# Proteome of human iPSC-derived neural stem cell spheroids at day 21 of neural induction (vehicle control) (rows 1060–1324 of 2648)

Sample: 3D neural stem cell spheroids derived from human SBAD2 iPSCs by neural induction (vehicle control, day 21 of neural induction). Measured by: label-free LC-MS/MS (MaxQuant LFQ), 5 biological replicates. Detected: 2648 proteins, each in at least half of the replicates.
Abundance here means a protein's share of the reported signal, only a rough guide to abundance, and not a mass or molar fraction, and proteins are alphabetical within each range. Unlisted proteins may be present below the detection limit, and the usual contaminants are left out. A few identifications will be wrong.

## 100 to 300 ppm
symbol	protein
ACAT1	Acetyl-CoA acetyltransferase, mitochondrial
AIF1L	Allograft inflammatory factor 1-like
AK1	Adenylate kinase isoenzyme 1
ALDH16A1	Aldehyde dehydrogenase family 16 member A1
ALPL	Alkaline phosphatase, tissue-nonspecific isozyme
ARPC4	Actin-related protein 2/3 complex subunit 4
ATAT1	Alpha-tubulin N-acetyltransferase 1
ATP5MF	ATP synthase F(0) complex subunit f, mitochondrial
BCAS2	Pre-mRNA-splicing factor SPF27
BTBD17	BTB/POZ domain-containing protein 17
CAPZA2	F-actin-capping protein subunit alpha-2
CD99	CD99 antigen
CHAMP1	Chromosome alignment-maintaining phosphoprotein 1
CLASP1	CLIP-associating protein 1
CMPK1	UMP-CMP kinase
CNTFR	Ciliary neurotrophic factor receptor subunit alpha
CSTF2T	Cleavage stimulation factor subunit 2 tau variant
CTBP1	C-terminal-binding protein 1
CXADR	Coxsackievirus and adenovirus receptor
DBI	Acyl-CoA-binding protein
DICER1	Endoribonuclease Dicer
DLAT	Dihydrolipoyllysine-residue acetyltransferase component of pyruvate dehydrogenase complex, mitochondrial
DNAJB11	DnaJ homolog subfamily B member 11
DNAJC9	DnaJ homolog subfamily C member 9
DNM1L	Dynamin-1-like protein
DNM2	Dynamin-2
EIF5B	Eukaryotic translation initiation factor 5B
ENSA	Alpha-endosulfine
ERP44	Endoplasmic reticulum resident protein 44
FARSA	Phenylalanine--tRNA ligase alpha subunit
FAU	Ubiquitin-like FUBI-ribosomal protein eS30 fusion protein
FIP1L1	Pre-mRNA 3'-end-processing factor FIP1
FLOT1	Flotillin-1
GATD3	Glutamine amidotransferase-like class 1 domain-containing protein 3, mitochondrial
GGCT	Gamma-glutamylcyclotransferase
GIPC1	PDZ domain-containing protein GIPC1
GNAO1	Guanine nucleotide-binding protein G(o) subunit alpha
GNPDA1	Glucosamine-6-phosphate deaminase 1
GRN	Progranulin
GSTM3	Glutathione S-transferase Mu 3
GTF2F2	General transcription factor IIF subunit 2
HARS1	Histidine--tRNA ligase, cytoplasmic
HDHD5	Haloacid dehalogenase-like hydrolase domain-containing 5
HK2	Hexokinase-2
HTATSF1	17S U2 SnRNP complex component HTATSF1
KDM1A	Lysine-specific histone demethylase 1A
LIG3	DNA ligase 3
LRP1	Prolow-density lipoprotein receptor-related protein 1
LSM4	U6 snRNA-associated Sm-like protein LSm4
MAP4K4	Mitogen-activated protein kinase kinase kinase kinase 4
ME2	NAD-dependent malic enzyme, mitochondrial
MESD	LRP chaperone MESD
MRE11	Double-strand break repair protein MRE11
MTREX	Exosome RNA helicase MTR4
MYO1B	Unconventional myosin-Ib
NAMPT	Nicotinamide phosphoribosyltransferase
NCBP1	Nuclear cap-binding protein subunit 1
NSUN2	RNA cytosine C(5)-methyltransferase NSUN2
NUCB1	Nucleobindin-1
NUP133	Nuclear pore complex protein Nup133
NUP50	Nuclear pore complex protein Nup50
NXN	Nucleoredoxin
PFDN1	Prefoldin subunit 1
PIN4	Peptidyl-prolyl cis-trans isomerase NIMA-interacting 4
PITPNB	Phosphatidylinositol transfer protein beta isoform
PLAA	Phospholipase A-2-activating protein
POLR2A	DNA-directed RNA polymerase II subunit RPB1
POLR2E	DNA-directed RNA polymerases I, II, and III subunit RPABC1
PRKAR2A	cAMP-dependent protein kinase type II-alpha regulatory subunit
PSMB3	Proteasome subunit beta type-3
PSMD9	26S proteasome non-ATPase regulatory subunit 9
PUM1	Pumilio homolog 1
RAB8B	Ras-related protein Rab-8B
RAE1	mRNA export factor RAE1
RFC2	Replication factor C subunit 2
RPA3	Replication protein A 14 kDa subunit
RTF1	RNA polymerase-associated protein RTF1 homolog
SEC22B	Vesicle-trafficking protein SEC22b
SEPHS1	Selenide, water dikinase 1
SLC2A1	Solute carrier family 2, facilitated glucose transporter member 1
SNRPD1	Small nuclear ribonucleoprotein Sm D1
SNW1	SNW domain-containing protein 1
SPCS2	Signal peptidase complex subunit 2
SRSF11	Serine/arginine-rich splicing factor 11
TIMM9	Mitochondrial import inner membrane translocase subunit Tim9
TNPO3	Transportin-3
TOMM22	Mitochondrial import receptor subunit TOM22 homolog
TPBG	Trophoblast glycoprotein
TUBB6	Tubulin beta-6 chain
TYMS	Thymidylate synthase
UBA6	Ubiquitin-like modifier-activating enzyme 6
UBQLN1	Ubiquilin-1
USP10	Ubiquitin carboxyl-terminal hydrolase 10
USP9X	Ubiquitin carboxyl-terminal hydrolase 9X
VCAN	Versican core protein
VPS29	Vacuolar protein sorting-associated protein 29
VTA1	Vacuolar protein sorting-associated protein VTA1 homolog
WBP11	WW domain-binding protein 11
WDR82	WD repeat-containing protein 82
XPNPEP1	Xaa-Pro aminopeptidase 1
XRCC1	DNA repair protein XRCC1
XRN2	5'-3' exoribonuclease 2
YAP1	Transcriptional coactivator YAP1
YTHDC1	YTH domain-containing protein 1

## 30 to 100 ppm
gene_name	protein
ACAA2	3-ketoacyl-CoA thiolase, mitochondrial
ADGRL2	Adhesion G protein-coupled receptor L2
ADSL	Adenylosuccinate lyase
AFG3L2	Mitochondrial inner membrane m-AAA protease component AFG3L2
AHNAK2	Protein AHNAK2
AK3	GTP:AMP phosphotransferase AK3, mitochondrial
ALDH1B1	Aldehyde dehydrogenase X, mitochondrial
ANKFY1	Rabankyrin-5
ANXA2/ANXA2P2	Annexin A2
AP1B1	AP-1 complex subunit beta-1
AP2A2	AP-2 complex subunit alpha-2
AP3B1	AP-3 complex subunit beta-1
ARGLU1	Arginine and glutamate-rich protein 1
ATP2B1	Plasma membrane calcium-transporting ATPase 1
ATP5ME	ATP synthase F(0) complex subunit e, mitochondrial
BACC1	BPTF-associated chromatin complex component 1
BCCIP	BRCA2 and CDKN1A-interacting protein
BTF3L4	Transcription factor BTF3 homolog 4
C1QBP	Complement component 1 Q subcomponent-binding protein, mitochondrial
CAP2	Adenylyl cyclase-associated protein 2
CAPN2	Calpain-2 catalytic subunit
CASK	Peripheral plasma membrane protein CASK
CCDC47	PAT complex subunit CCDC47
CD59	CD59 glycoprotein
CDK11B/CDK11A	Cyclin-dependent kinase 11B
CLNS1A	Methylosome subunit pICln
COLGALT1	Procollagen galactosyltransferase 1
COPS2	COP9 signalosome complex subunit 2
COPS6	COP9 signalosome complex subunit 6
COPZ1	Coatomer subunit zeta-1
CPNE1	Copine-1
CPSF3	Cleavage and polyadenylation specificity factor subunit 3
CPVL	Probable serine carboxypeptidase CPVL
CSK	Tyrosine-protein kinase CSK
CTSC	Dipeptidyl peptidase 1
CUL3	Cullin-3
CUL4B	Cullin-4B
CWC15	Spliceosome-associated protein CWC15 homolog
DCTPP1	dCTP pyrophosphatase 1
DFFA	DNA fragmentation factor subunit alpha
DHCR7	7-dehydrocholesterol reductase
DNAJB1	DnaJ homolog subfamily B member 1
DUT	Deoxyuridine 5'-triphosphate nucleotidohydrolase, mitochondrial
EFNB1	Ephrin-B1
EIF2S2	Eukaryotic translation initiation factor 2 subunit 2
EIF3H	Eukaryotic translation initiation factor 3 subunit H
EIF3K	Eukaryotic translation initiation factor 3 subunit K
EIF3M	Eukaryotic translation initiation factor 3 subunit M
EPM2AIP1	EPM2A-interacting protein 1
ERO1A	ERO1-like protein alpha
ETFB	Electron transfer flavoprotein subunit beta
FERMT2	Fermitin family homolog 2
FGFBP3	Fibroblast growth factor-binding protein 3
FLOT2	Flotillin-2
FLYWCH2	FLYWCH family member 2
GET3	ATPase GET3
GMFB	Glia maturation factor beta
GNAI3	Guanine nucleotide-binding protein G(i) subunit alpha-3
GNAS	Guanine nucleotide-binding protein G(s) subunit alpha isoforms XLas
GPC1	Glypican-1
GPHN	Gephyrin
GPX1	Glutathione peroxidase 1
GPX4	Phospholipid hydroperoxide glutathione peroxidase GPX4
GSK3B	Glycogen synthase kinase-3 beta
H2AC1/H2AX	Histone H2A type 1-A
HIBCH	3-hydroxyisobutyryl-CoA hydrolase, mitochondrial
HIP1	Huntingtin-interacting protein 1
HNRNPLL	Heterogeneous nuclear ribonucleoprotein L-like
KIF21A	Kinesin-like protein KIF21A
KIF4A	Chromosome-associated kinesin KIF4A
KPNA1	Importin subunit alpha-5
KPNA3	Importin subunit alpha-4
KRT18	Keratin, type I cytoskeletal 18
KYAT3	Kynurenine--oxoglutarate transaminase 3
LARP1	La-related protein 1
LMAN2	Vesicular integral-membrane protein VIP36
LRRC59	Leucine-rich repeat-containing protein 59
LSM5	U6 snRNA-associated Sm-like protein LSm5
LSM8	U6 snRNA-associated Sm-like protein LSm8
LUC7L	Putative RNA-binding protein Luc7-like 1
MAP1S	Microtubule-associated protein 1S
MLEC	Malectin
MRPL12	Large ribosomal subunit protein bL12m
MRTO4	mRNA turnover protein 4 homolog
MSI2	RNA-binding protein Musashi homolog 2
MT-CO2	Cytochrome c oxidase subunit 2
NAA50	N-alpha-acetyltransferase 50
NAE1	NEDD8-activating enzyme E1 regulatory subunit
NCKAP1	Nck-associated protein 1
NEDD8	Ubiquitin-like protein NEDD8
NEK9	Serine/threonine-protein kinase Nek9
NELFB	Negative elongation factor B
NMT1	Glycylpeptide N-tetradecanoyltransferase 1
NUDT5	ADP-sugar pyrophosphatase
NUP155	Nuclear pore complex protein Nup155
NUP214	Nuclear pore complex protein Nup214
NUP37	Nucleoporin Nup37
NUP88	Nuclear pore complex protein Nup88
NUP98	Nuclear pore complex protein Nup98-Nup96
OGDH	2-oxoglutarate dehydrogenase complex component E1
OGT	UDP-N-acetylglucosamine--peptide N-acetylglucosaminyltransferase 110 kDa subunit
P3H1	Prolyl 3-hydroxylase 1
PBDC1	Protein PBDC1
PDCD6	Programmed cell death protein 6
PDLIM5	PDZ and LIM domain protein 5
PGAM5	Serine/threonine-protein phosphatase PGAM5, mitochondrial
PLBD2	Putative phospholipase B-like 2
PLCG1	1-phosphatidylinositol 4,5-bisphosphate phosphodiesterase gamma-1
PLEC	Plectin
PLRG1	Pleiotropic regulator 1
POLDIP3	Polymerase delta-interacting protein 3
PPA2	Inorganic pyrophosphatase 2, mitochondrial
PPP1CB	Serine/threonine-protein phosphatase PP1-beta catalytic subunit
PPP1R7	Protein phosphatase 1 regulatory subunit 7
PSMD8	26S proteasome non-ATPase regulatory subunit 8
PSME1	Proteasome activator complex subunit 1
PSME3	Proteasome activator complex subunit 3
RAB5C	Ras-related protein Rab-5C
RALA	Ras-related protein Ral-A
RBM15	RNA-binding protein 15
RFC5	Replication factor C subunit 5
RPL14	Large ribosomal subunit protein eL14
RPL24	Large ribosomal subunit protein eL24
RSF1	Remodeling and spacing factor 1
RUFY3	Protein RUFY3
SCFD1	Sec1 family domain-containing protein 1
SCRIB	Protein scribble homolog
SEPTIN3	Neuronal-specific septin-3
SF3B5	Splicing factor 3B subunit 5
SKIC8	Superkiller complex protein 8
SLC3A2	Amino acid transporter heavy chain SLC3A2
SLIRP	SRA stem-loop-interacting RNA-binding protein, mitochondrial
SMARCC1	SWI/SNF complex subunit SMARCC1
SMARCD1	SWI/SNF-related matrix-associated actin-dependent regulator of chromatin subfamily D member 1
SNRPE	Small nuclear ribonucleoprotein E
SNX6	Sorting nexin-6
SRM	Spermidine synthase
SRR	Serine racemase
SRRM1	Serine/arginine repetitive matrix protein 1
STAT1	Signal transducer and activator of transcription 1-alpha/beta
STRBP	Spermatid perinuclear RNA-binding protein
SYMPK	Symplekin
THOP1	Thimet oligopeptidase
THYN1	Thymocyte nuclear protein 1
TIMM13	Mitochondrial import inner membrane translocase subunit Tim13
TMA7	Translation machinery-associated protein 7
TMOD3	Tropomodulin-3
TOMM40	Mitochondrial import receptor subunit TOM40 homolog
TOP2B	DNA topoisomerase 2-beta
TPM2	Tropomyosin beta chain
TPP1	Tripeptidyl-peptidase 1
TSC22D1	TSC22 domain family protein 1
TSNAX	Translin-associated protein X
TXLNA	Alpha-taxilin
UBA3	NEDD8-activating enzyme E1 catalytic subunit
VBP1	Prefoldin subunit 3
WNT5B	Protein Wnt-5b
WTAP	Pre-mRNA-splicing regulator WTAP
ZC3H14	Zinc finger CCCH domain-containing protein 14
ZNF207	BUB3-interacting and GLEBS motif-containing protein ZNF207
ZNF638	Zinc finger protein 638